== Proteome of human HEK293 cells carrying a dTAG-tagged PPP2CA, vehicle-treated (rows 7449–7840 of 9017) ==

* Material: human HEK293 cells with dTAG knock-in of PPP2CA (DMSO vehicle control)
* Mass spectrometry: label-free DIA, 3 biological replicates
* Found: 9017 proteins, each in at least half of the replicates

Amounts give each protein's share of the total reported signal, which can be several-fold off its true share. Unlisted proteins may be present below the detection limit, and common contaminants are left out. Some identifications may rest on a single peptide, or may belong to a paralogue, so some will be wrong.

Symbol,Protein name,Share (ppm)
WT1,Wilms tumor protein,3.1
KBTBD7,Kelch repeat and BTB domain-containing protein 7,3.1
SIPA1L3,Signal-induced proliferation-associated 1-like protein 3,3.1
PPP1R15B,Protein phosphatase 1 regulatory subunit 15B,3.1
PWWP3A,PWWP domain-containing DNA repair factor 3A,3.1
RAB20,Ras-related protein Rab-20,3.1
TERF1,Telomeric repeat-binding factor 1,3.1
IQCC,IQ domain-containing protein C,3.1
CRACD,Capping protein-inhibiting regulator of actin dynamics,3.1
RTTN,Rotatin,3.1
PTPN14,Tyrosine-protein phosphatase non-receptor type 14,3.1
PELI2,E3 ubiquitin-protein ligase pellino homolog 2,3.1
SETDB2,Histone-lysine N-methyltransferase SETDB2,3.1
CNTRL,Centriolin,3.1
XYLT2,Xylosyltransferase 2,3.1
TNFAIP8,Tumor necrosis factor alpha-induced protein 8,3.1
ZNF646,Zinc finger protein 646,3.1
RNF11,RING finger protein 11,3.1
SS18L1,Calcium-responsive transactivator,3.1
CLK4,Dual specificity protein kinase CLK4,3.1
DNAJC25,DnaJ homolog subfamily C member 25,3.1
ZC4H2,Zinc finger C4H2 domain-containing protein,3
SLC39A6,Zinc transporter ZIP6,3
TBX2,T-box transcription factor TBX2,3
ZFAND3,AN1-type zinc finger protein 3,3
SRRD,SRR1-like protein,3
SH3RF1,E3 ubiquitin-protein ligase SH3RF1,3
CCNDBP1,Cyclin-D1-binding protein 1,3
SIDT2,SID1 transmembrane family member 2,3
TM2D2,TM2 domain-containing protein 2,3
ANKRD13D,Ankyrin repeat domain-containing protein 13D,3
MTHFSD,Methenyltetrahydrofolate synthase domain-containing protein,3
EPHA4,Ephrin type-A receptor 4,3
CERS4,Ceramide synthase 4,3
AKIRIN1,Akirin-1,3
FBXL14,F-box/LRR-repeat protein 14,3
USP37,Ubiquitin carboxyl-terminal hydrolase 37,3
MLYCD,"Malonyl-CoA decarboxylase, mitochondrial",3
SPIRE1,Protein spire homolog 1,3
PEX13,Peroxisomal membrane protein PEX13,3
COA5,Cytochrome c oxidase assembly factor 5,3
PDE3B,"cGMP-inhibited 3',5'-cyclic phosphodiesterase 3B",3
TAF12,Transcription initiation factor TFIID subunit 12,3
GRB14,Growth factor receptor-bound protein 14,3
TFAP2C,Transcription factor AP-2 gamma,3
ATP5F1E/ATP5F1EP2,"ATP synthase F(1) complex subunit epsilon, mitochondrial",3
OMA1,"Metalloendopeptidase OMA1, mitochondrial",3
CLN3,Battenin,3
SVBP,Small vasohibin-binding protein,3
FAM76B,Protein FAM76B,3
TEPSIN,AP-4 complex accessory subunit Tepsin,3
FBXW8,F-box/WD repeat-containing protein 8,3
ALKBH1,Nucleic acid dioxygenase ALKBH1,3
LIN37,Protein lin-37 homolog,3
SYBU,Syntabulin,3
HERPUD2,Homocysteine-responsive endoplasmic reticulum-resident ubiquitin-like domain member 2 protein,3
DPYSL4,Dihydropyrimidinase-related protein 4,3
MAP3K1,Mitogen-activated protein kinase kinase kinase 1,3
GALNT10,Polypeptide N-acetylgalactosaminyltransferase 10,3
CEP68,Centrosomal protein of 68 kDa,3
CNTROB,Centrobin,3
LRRC14,Leucine-rich repeat-containing protein 14,3
SP3,Transcription factor Sp3,3
SLC9B2,Sodium/hydrogen exchanger 9B2,3
SLC20A2,Sodium-dependent phosphate transporter 2,3
GBA2,Non-lysosomal glucosylceramidase,3
NKX2-4,Homeobox protein Nkx-2.4,3
TUSC1,Tumor suppressor candidate gene 1 protein,3
PRXL2A,Peroxiredoxin-like 2A,3
ZBTB43,Zinc finger and BTB domain-containing protein 43,3
TCIRG1,V-type proton ATPase 116 kDa subunit a 3,3
PBLD,Phenazine biosynthesis-like domain-containing protein,3
TBC1D31,TBC1 domain family member 31,3
AKAP11,A-kinase anchor protein 11,3
MSANTD4,Myb/SANT-like DNA-binding domain-containing protein 4,3
GPAM,"Glycerol-3-phosphate acyltransferase 1, mitochondrial",3
EPM2A,,3
NUDT6,Nucleoside diphosphate-linked moiety X motif 6,2.9
C2CD4C,C2 calcium-dependent domain-containing protein 4C,2.9
MTMR4,"Phosphatidylinositol-3,5-bisphosphate 3-phosphatase MTMR4",2.9
FGD4,"FYVE, RhoGEF and PH domain-containing protein 4",2.9
COL1A2,Collagen alpha-2(I) chain,2.9
PITX2,Pituitary homeobox 2,2.9
ABHD17B,Alpha/beta hydrolase domain-containing protein 17B,2.9
ZDHHC14/ZDHHC18,Palmitoyltransferase ZDHHC14,2.9
OXLD1,Oxidoreductase-like domain-containing protein 1,2.9
MEX3B/MEX3C,RNA-binding protein MEX3B,2.9
PHYH,"Phytanoyl-CoA dioxygenase, peroxisomal",2.9
IFI30,Gamma-interferon-inducible lysosomal thiol reductase,2.9
WASF3,Actin-binding protein WASF3,2.9
CNRIP1,CB1 cannabinoid receptor-interacting protein 1,2.9
SOX5,Transcription factor SOX-5,2.9
PLEKHJ1,Pleckstrin homology domain-containing family J member 1,2.9
NECTIN3,Nectin-3,2.9
DCBLD1,"Discoidin, CUB and LCCL domain-containing protein 1",2.9
FANCE,Fanconi anemia group E protein,2.9
PNPLA8,Calcium-independent phospholipase A2-gamma,2.9
CLSTN1,Calsyntenin-1,2.9
PRR12,Proline-rich protein 12,2.9
DEPDC1B,DEP domain-containing protein 1B,2.9
RAB4B,Ras-related protein Rab-4B,2.9
PKD2,Polycystin-2,2.9
RSPRY1,RING finger and SPRY domain-containing protein 1,2.9
ITM2B,Integral membrane protein 2B,2.9
ARMC5,Armadillo repeat-containing protein 5,2.9
DNAJC14,DnaJ homolog subfamily C member 14,2.9
PNMA8A,Paraneoplastic antigen-like protein 8A,2.9
SNX22,Sorting nexin-22,2.9
NEU3,Sialidase-3,2.9
USP20,Ubiquitin carboxyl-terminal hydrolase 20,2.9
NDUFA1,NADH dehydrogenase [ubiquinone] 1 alpha subcomplex subunit 1,2.9
USP46,Ubiquitin carboxyl-terminal hydrolase 46,2.9
SLC25A26,Mitochondrial S-adenosylmethionine carrier protein,2.9
PEX2,Peroxisome biogenesis factor 2,2.9
TCAIM,"T-cell activation inhibitor, mitochondrial",2.9
MOCS1,Molybdenum cofactor biosynthesis protein 1,2.9
PRKCE,Protein kinase C epsilon type,2.9
HOXC4,Homeobox protein Hox-C4,2.9
CES3,Carboxylesterase 3,2.9
EFCAB14,EF-hand calcium-binding domain-containing protein 14,2.9
TATDN2,3'-5' RNA nuclease TATDN2,2.9
CDC42SE2,CDC42 small effector protein 2,2.8
DPYD,Dihydropyrimidine dehydrogenase [NADP(+)],2.8
GPM6A,Neuronal membrane glycoprotein M6-a,2.8
ANKRD13C,Ankyrin repeat domain-containing protein 13C,2.8
RASSF5,Ras association domain-containing protein 5,2.8
CDK18,Cyclin-dependent kinase 18,2.8
AHDC1,Transcription factor Gibbin,2.8
CLMN,Calmin,2.8
NDUFAF6,"NADH dehydrogenase (ubiquinone) complex I, assembly factor 6",2.8
UBN1,Ubinuclein-1,2.8
TRPC4AP,Short transient receptor potential channel 4-associated protein,2.8
CARMIL2,"Capping protein, Arp2/3 and myosin-I linker protein 2",2.8
CEP128,Centrosomal protein of 128 kDa,2.8
SBF2,Myotubularin-related protein 13,2.8
GORAB,RAB6-interacting golgin,2.8
NPTX1,Neuronal pentraxin-1,2.8
EFEMP1,EGF-containing fibulin-like extracellular matrix protein 1,2.8
PIP5K1C,Phosphatidylinositol 4-phosphate 5-kinase type-1 gamma,2.8
MLLT3,Protein AF-9,2.8
GRAMD4,GRAM domain-containing protein 4,2.8
SLC6A8,Sodium- and chloride-dependent creatine transporter 1,2.8
RAB36,Ras-related protein Rab-36,2.8
GLB1L2,Beta-galactosidase-1-like protein 2,2.8
WWP1,NEDD4-like E3 ubiquitin-protein ligase WWP1,2.8
CILP2,Cartilage intermediate layer protein 2,2.8
PBXIP1,Pre-B-cell leukemia transcription factor-interacting protein 1,2.8
ZSCAN22,Zinc finger and SCAN domain-containing protein 22,2.8
FAM185A,Protein FAM185A,2.8
ATAT1,Alpha-tubulin N-acetyltransferase 1,2.8
TMEM183A,Transmembrane protein 183A,2.8
STN1,CST complex subunit STN1,2.8
DOCK4,Dedicator of cytokinesis protein 4,2.8
PRTFDC1,Phosphoribosyltransferase domain-containing protein 1,2.8
FAAP24,Fanconi anemia core complex-associated protein 24,2.8
RTL6,Retrotransposon Gag-like protein 6,2.8
EXO1,Exonuclease 1,2.8
PYGO2,Pygopus homolog 2,2.8
UNC5C,Netrin receptor UNC5C,2.8
RTN1,Reticulon-1,2.8
CDC42EP3,Cdc42 effector protein 3,2.8
ABCD4,Lysosomal cobalamin transporter ABCD4,2.8
DNAJC12,DnaJ homolog subfamily C member 12,2.8
CEBPZOS,Protein CEBPZOS,2.8
ZFP1,Zinc finger protein 1 homolog,2.8
SSBP4,Single-stranded DNA-binding protein 4,2.8
GATA2,Endothelial transcription factor GATA-2,2.8
SLC2A13,Proton myo-inositol cotransporter,2.8
COQ2,"4-hydroxybenzoate polyprenyltransferase, mitochondrial",2.7
BCL2L1,Bcl-2-like protein 1,2.7
ZNF616,Zinc finger protein 616,2.7
ZFPM2,Zinc finger protein ZFPM2,2.7
TNRC18,Trinucleotide repeat-containing gene 18 protein,2.7
ARV1,Protein ARV1,2.7
ZMYM6,Zinc finger MYM-type protein 6,2.7
PRPF40B,Pre-mRNA-processing factor 40 homolog B,2.7
KDELR1,ER lumen protein-retaining receptor 1,2.7
ZDBF2,DBF4-type zinc finger-containing protein 2,2.7
RAP1GAP,Rap1 GTPase-activating protein 1,2.7
CEP95,Centrosomal protein of 95 kDa,2.7
PACS2,Phosphofurin acidic cluster sorting protein 2,2.7
METTL4,N(6)-adenine-specific methyltransferase METTL4,2.7
SLC35A1,CMP-sialic acid transporter,2.7
KCNQ5,Potassium voltage-gated channel subfamily KQT member 5,2.7
CCDC92,Coiled-coil domain-containing protein 92,2.7
PEX12,Peroxisome assembly protein 12,2.7
TUBB1,Tubulin beta-1 chain,2.7
SHISA2,Protein shisa-2 homolog,2.7
KLHDC10,Kelch domain-containing protein 10,2.7
CCHCR1,Coiled-coil alpha-helical rod protein 1,2.7
MAPKAPK5,MAP kinase-activated protein kinase 5,2.7
BBS2,BBSome complex member BBS2,2.7
KATNBL1,KATNB1-like protein 1,2.7
TRMT61B,"tRNA (adenine(58)-N(1))-methyltransferase, mitochondrial",2.7
MYD88,Myeloid differentiation primary response protein MyD88,2.7
B9D1,B9 domain-containing protein 1,2.7
NOVA2,RNA-binding protein Nova-2,2.7
PLEKHB2,Pleckstrin homology domain-containing family B member 2,2.7
MATK,Megakaryocyte-associated tyrosine-protein kinase,2.7
DENND2B,DENN domain-containing protein 2B,2.7
RBM47,RNA-binding protein 47,2.7
PAFAH2,"Platelet-activating factor acetylhydrolase 2, cytoplasmic",2.7
TBCCD1,TBCC domain-containing protein 1,2.7
GIPC3,PDZ domain-containing protein GIPC3,2.7
SYDE1,Rho GTPase-activating protein SYDE1,2.7
PCSK6,Proprotein convertase subtilisin/kexin type 6,2.7
ITGA3,Integrin alpha-3,2.7
RNF146,E3 ubiquitin-protein ligase RNF146,2.7
ZCCHC10,Zinc finger CCHC domain-containing protein 10,2.7
GMCL1,Germ cell-less protein-like 1,2.7
SLC2A3,"Solute carrier family 2, facilitated glucose transporter member 3",2.7
GGNBP2,Gametogenetin-binding protein 2,2.7
CHSY1,Chondroitin sulfate synthase 1,2.7
ENOX2,Ecto-NOX disulfide-thiol exchanger 2,2.6
ZNF217,Zinc finger protein 217,2.6
GMIP,GEM-interacting protein,2.6
MIER2,Mesoderm induction early response protein 2,2.6
COBL,Protein cordon-bleu,2.6
HERC3,Probable E3 ubiquitin-protein ligase HERC3,2.6
HDAC4,Histone deacetylase 4,2.6
TUB,Tubby protein homolog,2.6
POU3F3,"POU domain, class 3, transcription factor 3",2.6
NPR3,Atrial natriuretic peptide receptor 3,2.6
MTRFR,Mitochondrial translation release factor in rescue,2.6
TROAP,Tastin,2.6
ICOSLG,ICOS ligand,2.6
DALRD3,DALR anticodon-binding domain-containing protein 3,2.6
ODF2,Outer dense fiber protein 2,2.6
PDE10A,"cAMP and cAMP-inhibited cGMP 3',5'-cyclic phosphodiesterase 10A",2.6
CCDC82,Coiled-coil domain-containing protein 82,2.6
ADCK2,Uncharacterized aarF domain-containing protein kinase 2,2.6
TOGARAM1,TOG array regulator of axonemal microtubules protein 1,2.6
CERCAM,Inactive glycosyltransferase 25 family member 3,2.6
MTCL1,Microtubule cross-linking factor 1,2.6
C3orf33,Protein C3orf33,2.6
KIF13A,Kinesin-like protein KIF13A,2.6
HPS4,BLOC-3 complex member HPS4,2.6
MPHOSPH9,M-phase phosphoprotein 9,2.6
SLC6A9,Sodium- and chloride-dependent glycine transporter 1,2.6
SHROOM3,Protein Shroom3,2.6
DAAM1,Disheveled-associated activator of morphogenesis 1,2.6
TNFRSF10D,Tumor necrosis factor receptor superfamily member 10D,2.6
ATL1,Atlastin-1,2.6
CCDC126,Coiled-coil domain-containing protein 126,2.6
CRLS1,Cardiolipin synthase (CMP-forming),2.6
ZNF3,Zinc finger protein 3,2.6
SLC35C2,Solute carrier family 35 member C2,2.6
CTDSPL,CTD small phosphatase-like protein,2.6
CEP57,Centrosomal protein of 57 kDa,2.6
PTX3,Pentraxin-related protein PTX3,2.6
KLHL20,Kelch-like protein 20,2.6
HSF2,Heat shock factor protein 2,2.6
ZC3H3,Zinc finger CCCH domain-containing protein 3,2.6
PIGW,Glucosaminyl-phosphatidylinositol-acyltransferase PIGW,2.6
PCMTD2,Protein-L-isoaspartate O-methyltransferase domain-containing protein 2,2.6
SGSM3,Small G protein signaling modulator 3,2.6
SRGAP1,SLIT-ROBO Rho GTPase-activating protein 1,2.6
RBM20,RNA-binding protein 20,2.6
NEIL3,Endonuclease 8-like 3,2.6
PAM,Peptidyl-glycine alpha-amidating monooxygenase,2.6
MANSC1,MANSC domain-containing protein 1,2.6
BRF2,Transcription factor IIIB 50 kDa subunit,2.6
ZBED5,Zinc finger BED domain-containing protein 5,2.6
TEC,Tyrosine-protein kinase Tec,2.6
LRP8,Low-density lipoprotein receptor-related protein 8,2.6
RIMKLB,Beta-citrylglutamate synthase B,2.6
TSHZ3,Teashirt homolog 3,2.6
ADIPOR1,Adiponectin receptor protein 1,2.6
GUCY1B1,Guanylate cyclase soluble subunit beta-1,2.6
ZNF174,Zinc finger protein 174,2.5
FKBP1B,Peptidyl-prolyl cis-trans isomerase FKBP1B,2.5
RPS6KC1,Ribosomal protein S6 kinase delta-1,2.5
ZNF260,Zinc finger protein 260,2.5
FBXO33,F-box only protein 33,2.5
ARFGEF3,Brefeldin A-inhibited guanine nucleotide-exchange protein 3,2.5
SLC12A6,Solute carrier family 12 member 6,2.5
TRAF3,TNF receptor-associated factor 3,2.5
JOSD1,Josephin-1,2.5
ZSWIM7,Zinc finger SWIM domain-containing protein 7,2.5
HSPG2,Basement membrane-specific heparan sulfate proteoglycan core protein,2.5
FOXP2,Forkhead box protein P2,2.5
TTC31,Tetratricopeptide repeat protein 31,2.5
C19orf47,Uncharacterized protein C19orf47,2.5
IRAK4,Interleukin-1 receptor-associated kinase 4,2.5
EDARADD,Ectodysplasin-A receptor-associated adapter protein,2.5
PAAT,ATPase PAAT,2.5
FBN2,Fibrillin-2,2.5
SPATA33,Spermatogenesis-associated protein 33,2.5
GPANK1,G patch domain and ankyrin repeat-containing protein 1,2.5
VNN1,Pantetheinase,2.5
MRPL52,Large ribosomal subunit protein mL52,2.5
AJUBA,LIM domain-containing protein ajuba,2.5
CHFR,E3 ubiquitin-protein ligase CHFR,2.5
POLQ,DNA polymerase theta,2.5
TRIM38,E3 ubiquitin-protein ligase TRIM38,2.5
TMEM129,E3 ubiquitin-protein ligase TM129,2.5
RASSF2,Ras association domain-containing protein 2,2.5
SLC52A2,"Solute carrier family 52, riboflavin transporter, member 2",2.5
NFATC3,"Nuclear factor of activated T-cells, cytoplasmic 3",2.5
MEF2A,Myocyte-specific enhancer factor 2A,2.5
TMEM45A,Transmembrane protein 45A,2.5
RIPK4,Receptor-interacting serine/threonine-protein kinase 4,2.5
HDAC5,Histone deacetylase 5,2.5
TMEM141,Transmembrane protein 141,2.5
EVL,Ena/VASP-like protein,2.5
CHSY3,Chondroitin sulfate synthase 3,2.5
MMAA,"Methylmalonic aciduria type A protein, mitochondrial",2.5
GRIP1,Glutamate receptor-interacting protein 1,2.5
INVS,Inversin,2.5
PRXL2B,Prostamide/prostaglandin F synthase,2.5
TMEM59,Transmembrane protein 59,2.5
MTERF1,"Transcription termination factor 1, mitochondrial",2.5
SCMH1,Polycomb protein SCMH1,2.5
RHBDF2,Inactive rhomboid protein 2,2.5
EN2,Homeobox protein engrailed-2,2.5
MNT,Max-binding protein MNT,2.5
CDX2,Homeobox protein CDX-2,2.5
ZNF496,Zinc finger protein 496,2.5
PRKG1,cGMP-dependent protein kinase 1,2.5
MTRF1,"Peptide chain release factor 1, mitochondrial",2.5
UNC5B,Netrin receptor UNC5B,2.4
PEX7,Peroxisomal targeting signal 2 receptor,2.4
ZNF35,Zinc finger protein 35,2.4
HROB,Homologous recombination OB-fold protein,2.4
SP140L,Nuclear body protein SP140-like protein,2.4
COLGALT2,Procollagen galactosyltransferase 2,2.4
AK5,Adenylate kinase isoenzyme 5,2.4
CDC25B,M-phase inducer phosphatase 2,2.4
PPP2R3B,Serine/threonine-protein phosphatase 2A regulatory subunit B'' subunit beta,2.4
CTSH,Pro-cathepsin H,2.4
MBLAC1,Metallo-beta-lactamase domain-containing protein 1,2.4
FUT4,"Alpha-(1,3)-fucosyltransferase 4",2.4
TMCC3,Transmembrane and coiled-coil domain protein 3,2.4
PXDN,Peroxidasin homolog,2.4
RUNDC1,RUN domain-containing protein 1,2.4
CEP85L,Centrosomal protein of 85 kDa-like,2.4
MFSD8,Major facilitator superfamily domain-containing protein 8,2.4
CCDC102A,Coiled-coil domain-containing protein 102A,2.4
PAIP2B,Polyadenylate-binding protein-interacting protein 2B,2.4
SMIM8,Small integral membrane protein 8,2.4
THEMIS2,Protein THEMIS2,2.4
SLC25A46,Mitochondrial outer membrane protein SLC25A46,2.4
SLC4A4,Electrogenic sodium bicarbonate cotransporter 1,2.4
CECR2,Chromatin remodeling regulator CECR2,2.4
DGKQ,Diacylglycerol kinase theta,2.4
MAST2,Microtubule-associated serine/threonine-protein kinase 2,2.4
PMS1,PMS1 protein homolog 1,2.4
TXNRD3,Thioredoxin reductase 3,2.4
MED7,Mediator of RNA polymerase II transcription subunit 7,2.4
DYNLT2B,Dynein light chain Tctex-type protein 2B,2.4
CENPN,Centromere protein N,2.4
APBB2,Amyloid beta precursor protein binding family B member 2,2.4
MBNL3,Muscleblind-like protein 3,2.4
FANCA,Fanconi anemia group A protein,2.4
ZNF398,Zinc finger protein 398,2.4
ZRSR2/ZRSR2P1,U2 small nuclear ribonucleoprotein auxiliary factor 35 kDa subunit-related protein 2,2.4
AP4M1,AP-4 complex subunit mu-1,2.4
EGFLAM,Pikachurin,2.4
EPC1,Enhancer of polycomb homolog 1,2.4
SLC49A4,Solute carrier family 49 member 4,2.4
GLRX2,"Glutaredoxin-2, mitochondrial",2.4
TBC1D32,Protein broad-minded,2.4
CRY1/CRY2,Cryptochrome-1,2.4
COX14,Cytochrome c oxidase assembly protein COX14,2.3
BRMS1,Breast cancer metastasis-suppressor 1,2.3
INPP4B,Inositol polyphosphate 4-phosphatase type II,2.3
GULP1,PTB domain-containing engulfment adapter protein 1,2.3
ETV3,ETS translocation variant 3,2.3
EFR3B,Protein EFR3 homolog B,2.3
GYG2,Glycogenin-2,2.3
ZYG11A,Protein zyg-11 homolog A,2.3
CABLES1,CDK5 and ABL1 enzyme substrate 1,2.3
ZSCAN26,Zinc finger and SCAN domain-containing protein 26,2.3
TPST1,Protein-tyrosine sulfotransferase 1,2.3
MERTK,Tyrosine-protein kinase Mer,2.3
ZNF189,Zinc finger protein 189,2.3
TRIM13,E3 ubiquitin-protein ligase TRIM13,2.3
PLA2G12A,Group XIIA secretory phospholipase A2,2.3
EIF2AK3,Eukaryotic translation initiation factor 2-alpha kinase 3,2.3
NAGPA,N-acetylglucosamine-1-phosphodiester alpha-N-acetylglucosaminidase,2.3
TRO,Trophinin,2.3
ZBED4,Zinc finger BED domain-containing protein 4,2.3
YY1AP1,YY1-associated protein 1,2.3
ALS2,Alsin,2.3
PIGX,"GPI alpha-1,4-mannosyltransferase I, stabilizing subunit",2.3
RALGAPA2,Ral GTPase-activating protein subunit alpha-2,2.3
ALMS1,Centrosome-associated protein ALMS1,2.3
SLC41A3,Solute carrier family 41 member 3,2.3
DDX60,Probable ATP-dependent RNA helicase DDX60,2.3
SIAH1,E3 ubiquitin-protein ligase SIAH1,2.3
OGG1,N-glycosylase/DNA lyase,2.3
SLC29A3,Equilibrative nucleoside transporter 3,2.3